== Homo sapiens Neuropilin-1 (NRP1) (entries 1 to 227 of 683) ==

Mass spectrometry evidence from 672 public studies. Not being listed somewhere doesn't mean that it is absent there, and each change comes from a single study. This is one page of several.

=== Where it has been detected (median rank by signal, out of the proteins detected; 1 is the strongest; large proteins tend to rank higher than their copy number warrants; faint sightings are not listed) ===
• pericytes  #430 of 6500 (1 study)
• pericytes (Homo sapiens with Human immunodeficiency virus 1 with Severe acute respiratory syndrome coronavirus 2)  #540 of 6500 (1 study)
• pericytes (Homo sapiens with Severe acute respiratory syndrome coronavirus 2)  #550 of 6500 (1 study)
• MDA-MB-231-LM2 cells  #520 of 5600 (1 study)
• soleus muscle  #550 of 5800 (1 study)
• osteoblasts  #680 of 7100 (1 study)
• LM2 cells  #740 of 7400 (1 study)
• carotid artery  #420 of 2200 (1 study)
• myospheres  #470 of 2500 (1 study)
• bone marrow stromal stem cells  #580 of 3700 (1 study)
• hippocampal graft (Homo sapiens with Mus musculus)  #900 of 7600 (1 study)
• HSMM-C3 cells  #670 of 4100 (1 study)
• endothelial cells  #700 of 4300 (1 study)
• HFE145 cells  #520 of 2400 (1 study)
• PC-3 cells  #870 of 6400 (9 studies, middle half 540 to 1500)
• carotid atherosclerotic plaque  #740 of 4400 (1 study)
• proximal tubular epithelial cells  #900 of 6400 (1 study)
• blood serum  #240 of 460 (4 studies, 180 to 250)
• bone marrow mesenchymal stem cells  #760 of 4400 (2 studies, 500 to 1000)
• HFF cells infected with parasites (Toxoplasma gondii with Homo sapiens)  #730 of 4000 (1 study)
• semen  #310 of 720 (1 study)
• HFFF2 cells  #970 of 6700 (1 study)
• Tig120 fibroblasts  #720 of 3500 (1 study)
• dermal microvascular endothelial cells  #990 of 6500 (1 study)
• 3D bone model  #730 of 3300 (1 study)
• blood plasma  #310 of 570 (13 studies, middle half 300 to 340)
• 1BR3-hTERT cells  #1100 of 7400 (1 study)
• amniotic fluid  #540 of 1700 (2 studies, 420 to 660)
• TIG-3 cells  #1100 of 6700 (1 study)
• astrocytes (Homo sapiens with Human immunodeficiency virus 1 with Severe acute respiratory syndrome coronavirus 2)  #980 of 5600 (1 study)
• lung endothelial cells  #1200 of 8500 (1 study)
• astrocytes (Homo sapiens with Severe acute respiratory syndrome coronavirus 2)  #1000 of 5600 (1 study)
• iPSC-derived cardioids  #930 of 4600 (1 study)
• cardiac endothelial cells  #1300 of 8400 (1 study)
• liver endothelial cells  #1300 of 8400 (1 study)
• BT12 cells  #680 of 2400 (1 study)
• dermal fibroblasts  #1100 of 5700 (8 studies, middle half 870 to 1200)
• renal proximal tubular epithelial cells  #1200 of 7500 (1 study)
• Hs 578T cells  #1100 of 5800 (1 study)
• placenta barrier model  #1200 of 7000 (1 study)
• synovial membrane  #1200 of 7000 (1 study)
• right atrial appendage  #890 of 3900 (1 study)
• hTERT RPE-1 cells  #1200 of 7100 (3 studies, 790 to 1700)
• thoracic aorta  #1200 of 6800 (1 study)
• kidney endothelial cells  #1300 of 8500 (1 study)
• iPSC-derived macrophages  #970 of 4500 (4 studies, 760 to 2400)
• renal proximal tubular epithelial cells (Homo sapiens with BK polyomavirus)  #1300 of 7500 (1 study)
• endothelial colony forming cells  #1300 of 8300 (1 study)
• K029A cells  #1200 of 6300 (1 study)
• HUVEC  #1200 of 6300 (6 studies, 960 to 4100)
• brain endothelial cells  #1400 of 8500 (1 study)
• HFFF-TERT fibroblasts (Homo sapiens with human cytomegalovirus)  #1100 of 5800 (1 study)
• lentoid bodies  #1400 of 8700 (1 study)
• cerebrospinal fluid  #480 of 1000 (15 studies, middle half 410 to 590)
• U-87 MG cells  #1100 of 5200 (4 studies, 550 to 3000)
• blood outgrowth endothelial cells  #1400 of 8300 (1 study)
• surgical drain fluid  #640 of 1700 (1 study)
• aortic endothelial cells  #1200 of 6100 (2 studies, 1200 to 1300)
• visceral adipose tissue  #770 of 2400 (2 studies, 620 to 920)
• LPS141 cells  #1300 of 6600 (1 study)
• HCA2 fibroblasts  #710 of 2000 (1 study)
• internal thoracic artery endothelial cells  #880 of 3000 (1 study)
• fibroblasts (Homo sapiens with Human betaherpesvirus 5)  #1400 of 6900 (1 study)
• brain microvascular endothelial cells  #1200 of 4900 (5 studies, 920 to 2300)
• DKFZ-BT66 cells  #1300 of 5700 (1 study)
• RPE1 cells  #1100 of 4600 (3 studies, 950 to 3800)
• LX-2 cells  #1400 of 7300 (2 studies, 970 to 1900)
• olfactory neuroepithelial cells  #920 of 2900 (1 study)
• subcutaneous adipose tissue  #1100 of 3900 (3 studies, 1000 to 2100)
• BJ-5ta cells  #1400 of 6400 (1 study)
• HFFF-TERT fibroblasts  #1500 of 6900 (2 studies, 1400 to 1500)
• fibroblasts  #1500 of 6800 (5 studies, 670 to 2700)
• mitral valve  #980 of 3000 (1 study)
• nucleus pulposus  #520 of 830 (1 study)
• iPSC-derived neurons  #1600 of 7500 (2 studies, 1400 to 1700)
• HFFF-TERT fibroblasts (Homo sapiens with Vaccinia virus)  #1500 of 6900 (2 studies, 1300 to 1800)
• SNU-423 cells  #1500 of 6600 (1 study)
• coronary artery endothelial cells  #1300 of 4700 (3 studies, 620 to 3100)
• breast  #1400 of 5900 (3 studies, 1400 to 3700)
• bronchoalveolar lavage fluid  #830 of 1900 (2 studies, 790 to 870)
• choroid plexus organoids  #1500 of 6300 (1 study)
• aortic valve  #1200 of 3800 (1 study)
• follicular fluid  #620 of 980 (1 study)
• dermal lymphatic endothelial cells  #1400 of 4600 (1 study)
• iPSC-derived astrocytes  #1700 of 6900 (2 studies, 1400 to 1900)
• coronary artery smooth muscle cells  #1200 of 3600 (2 studies, 1000 to 1400)
• inner annulus fibrosus  #630 of 970 (1 study)
• umbilical vein endothelial cells  #1600 of 6200 (2 studies, 1300 to 1900)
• mesangial cells  #1700 of 6800 (1 study)
• THP-1 macrophages (Homo sapiens with Vaccinia virus)  #1700 of 7200 (1 study)
• A549-ACE2 cells (Homo sapiens with Severe acute respiratory syndrome-related coronavirus)  #1600 of 5700 (1 study)
• muscle-tendon tissue  #1200 of 3000 (1 study)
• bile duct  #1400 of 4600 (1 study)
• dental pulp stem cells  #1400 of 4400 (1 study)
• MDA-MB-435 cells  #970 of 2000 (1 study)
• foreskin fibroblasts  #1500 of 4900 (2 studies, 1200 to 1800)
• drain fluid  #830 of 1500 (1 study)
• iPSC-derived cardiomyocytes  #1500 of 4900 (2 studies, 1200 to 1800)
• bile  #990 of 2000 (2 studies, 670 to 1300)
• microglia  #1900 of 7200 (1 study)
• SaOS-2 cells  #1800 of 7000 (1 study)
• glioblastoma cells  #1800 of 6400 (3 studies, 1200 to 2600)
• skin fibroblasts  #1400 of 4100 (9 studies, middle half 1000 to 1800)
• iPSC-derived astrocytes (Homo sapiens with JC polyomavirus)  #2000 of 7600 (1 study)
• right atrium  #1600 of 5200 (2 studies, 1500 to 1700)
• heart left ventricle  #1900 of 6800 (2 studies, 1800 to 1900)
• HT-1080 cells  #1500 of 4600 (4 studies, 540 to 1800)
• nasal mucosa  #1400 of 4000 (1 study)
• placenta  #1100 of 2500 (1 study)
• valve interstitial cells  #2000 of 7600 (1 study)
• pancreatic tumor  #2000 of 7600 (3 studies, 1700 to 3100)
• lymph node perfusate  #880 of 1500 (1 study)
• HFF-1 cells (Homo sapiens with Monkeypox virus)  #1300 of 3000 (1 study)
• left ventricle  #1700 of 5000 (5 studies, 940 to 2600)
• IMR-90 cells  #2100 of 7500 (1 study)
• SW1710 cells  #1200 of 2500 (1 study)
• left atrium  #1800 of 5300 (1 study)
• MDA-MB-231 cells  #1700 of 4900 (31 studies, middle half 1200 to 2300)
• meninges  #1400 of 3100 (1 study)
• A-498 cells  #1800 of 5300 (2 studies, 1300 to 2300)
• HFFF-TERT fibroblasts (Homo sapiens with Human betaherpesvirus 5)  #2100 of 7000 (2 studies, 1200 to 3000)
• pleura  #1900 of 5500 (1 study)
• U251 cells  #1700 of 4500 (2 studies, 1300 to 2000)
• astrocytes  #1800 of 4800 (2 studies, 960 to 2500)
• SUM159PT cells  #2000 of 6000 (4 studies, 920 to 3500)
• kidney  #1700 of 4200 (4 studies, 1300 to 2400)
• BT40 cells  #1800 of 4600 (1 study)
• urine  #1200 of 2100 (4 studies, 680 to 1500)
• heart  #1700 of 4300 (2 studies)
• LNCaP cells  #2000 of 6000 (5 studies, 1000 to 3800)
• kidney cortex  #2000 of 6200 (1 study)
• hTERT-BJ-5ta fibroblasts  #1300 of 2300 (1 study)
• lung  #1800 of 4700 (7 studies, 940 to 2900)
• HFF-1 cells (Homo sapiens with Human betaherpesvirus 5)  #1900 of 5100 (1 study)
• olfactory mucosa  #1500 of 3300 (1 study)
• A549 cells (Homo sapiens with Human adenovirus C serotype 5)  #2000 of 5600 (1 study)
• A549 cells (Homo sapiens with Severe acute respiratory syndrome coronavirus 2)  #1900 of 5200 (2 studies, 1700 to 2100)
• A549-hACE2 cells  #2200 of 6700 (1 study)
• cardiac fibroblasts  #1700 of 3900 (1 study)
• prostate tumor xenograft  #1000 of 1500 (1 study)
• A549 cells  #2100 of 6400 (23 studies, middle half 1700 to 2700)
• kidney tubulointerstitium  #2200 of 6800 (1 study)
• skeletal muscle myotubes  #1600 of 3400 (2 studies, 1400 to 1800)
• HFF-1 cells  #1900 of 4700 (4 studies, 1200 to 3100)
• sonicate fluid  #1400 of 2700 (1 study)
• induced neurons  #2400 of 7800 (2 studies)
• interventricular septum  #2000 of 5400 (1 study)
• adipose-derived stem cells  #1500 of 3100 (1 study)
• skull  #1800 of 4200 (2 studies, 820 to 2800)
• myotubes  #1700 of 3700 (2 studies, 1400 to 1900)
• A549-ACE2 cells (Homo sapiens with Severe acute respiratory syndrome coronavirus 2)  #2100 of 6000 (2 studies, 1700 to 2600)
• A549-ACE2 cells  #2200 of 6000 (2 studies, 2000 to 2300)
• lung microvascular endothelial cells  #1900 of 4600 (1 study)
• iPSC-derived cortical neurons  #2100 of 5500 (2 studies, 290 to 3900)
• H4 cells  #2000 of 5100 (1 study)
• A549-hACE2 cells (Homo sapiens with Severe acute respiratory syndrome coronavirus 2)  #2300 of 6700 (1 study)
• Hep3B2.1-7 cells  #2300 of 6600 (1 study)
• THP-1 macrophages  #2000 of 4900 (7 studies, 970 to 3100)
• Caki-1 cells  #1700 of 3400 (1 study)
• NB1 cells  #2600 of 8300 (2 studies, 2300 to 2900)
• CHLA-266 cells  #1500 of 2700 (1 study)
• trophectoderm stem cells  #1600 of 3000 (1 study)
• DKFZ-BT40 cells  #2200 of 5600 (1 study)
• SU.86.86 cells  #2600 of 7900 (1 study)
• monocyte-derived macrophages  #2200 of 5700 (7 studies, 1100 to 3200)
• BT-549 cells  #2400 of 7000 (3 studies, 2100 to 3100)
• HMC3 cells  #2700 of 8200 (1 study)
• CA1 region of hippocampus  #2200 of 5300 (1 study)
• A549 cells (Homo sapiens with Simian adenovirus Y25 with Severe acute respiratory syndrome coronavirus 2)  #2400 of 6400 (1 study)
• pancreatic tumor stroma  #1300 of 1900 (1 study)
• anus  #1500 of 2600 (1 study)
• glomerulus  #1600 of 2900 (2 studies, 1200 to 2000)
• paraganglioma  #1800 of 3500 (1 study)
• hepatic stellate cells  #2400 of 6400 (1 study)
• myoblasts  #1400 of 2000 (1 study)
• sperm  #2500 of 6800 (2 studies, 1900 to 3100)
• adipocytes  #1900 of 3700 (2 studies, 1800 to 2000)
• iPSC-derived midbrain progenitor cells  #2500 of 6700 (1 study)
• urothelial cells (Homo sapiens with BK polyomavirus)  #2700 of 7500 (1 study)
• femoral artery  #1900 of 3600 (1 study)
• adrenal medulla  #1500 of 2400 (1 study)
• monocyte-derived dendritic cells  #1400 of 2100 (1 study)
• fibroblasts (Homo sapiens with Murine respirovirus)  #2700 of 7300 (1 study)
• Huh7 cells (Homo sapiens with Severe acute respiratory syndrome coronavirus 2)  #2700 of 7600 (1 study)
• myocardium  #1700 of 2800 (1 study)
• urothelial cells  #2800 of 7500 (1 study)
• SCC13 cells  #2100 of 4400 (1 study)
• MFM223 and MDA-MB-231 cells  #2700 of 6900 (1 study)
• osteosarcoma cells  #2700 of 7100 (1 study)
• AC16 cells (Homo sapiens with Severe acute respiratory syndrome coronavirus 2)  #2100 of 4400 (1 study)
• left ventricle myocardium  #1700 of 2700 (2 studies, 1600 to 1800)
• skin  #2200 of 4700 (5 studies, 1300 to 3600)
• colorectal tumor  #3300 of 10000 (1 study)
• EA.hy926 cells  #2900 of 7900 (2 studies, 1900 to 3900)
• iPSC-derived cardiac cells  #2800 of 6800 (1 study)
• AsPC-1 cells  #2700 of 6700 (1 study)
• lung tumor  #2300 of 4700 (3 studies, 1300 to 4900)
• Huh7 cells (Homo sapiens with SARS coronavirus)  #2700 of 6500 (1 study)
• A549 cells (Homo sapiens with Influenza A virus)  #2800 of 7100 (4 studies, 1600 to 3600)
• iPSC-derived microglia  #1900 of 3100 (3 studies, 1500 to 3100)
• MRC-5 cells  #2300 of 4700 (2 studies, 1200 to 3500)
• colon  #2400 of 4800 (3 studies, 2300 to 2700)
• diffuse intrinsic pontine glioma cells  #2200 of 4100 (1 study)
• BE(2)-C cells  #3000 of 7400 (1 study)
• SK-OV-3 cells  #2400 of 4900 (1 study)
• kidney organoids  #2200 of 4200 (1 study)
• ECRF24 cells  #2000 of 3300 (1 study)
• adrenal gland  #2900 of 6900 (2 studies, 2800 to 3100)
• brown adipocytes  #1900 of 3100 (1 study)
• placental villi (Homo sapiens with Zika virus)  #2000 of 3200 (1 study)
• thyroid gland  #2300 of 4100 (2 studies, 1700 to 2800)
• iPSC-derived endothelial cells  #2900 of 6700 (1 study)
• hippocampus  #2500 of 4800 (3 studies, 2400 to 2800)
• skull bone marrow  #2400 of 4300 (1 study)
• SNU-387 cells  #2900 of 6300 (2 studies)
• SK-N-SH cells  #2100 of 3300 (1 study)
• cultured adipocytes  #2800 of 6000 (1 study)
• Huh7 cells  #3300 of 7900 (6 studies, 2500 to 4400)
• urothelial tumor cells  #2200 of 3700 (1 study)
• cardiac organoids  #2600 of 5000 (2 studies, 2200 to 3000)
• AC16 cells  #3000 of 6500 (2 studies, 2600 to 3400)
• 293T cells  #3200 of 7600 (1 study)
• liver sinusoidal endothelial cells  #3100 of 6800 (1 study)
• breast tumor  #2800 of 5400 (2 studies, 2100 to 3400)
• glioblastoma primary cells  #2100 of 3200 (1 study)
• 293T cells (Homo sapiens with Severe acute respiratory syndrome coronavirus 2)  #3300 of 7600 (1 study)
• T47D cells  #3100 of 6900 (1 study)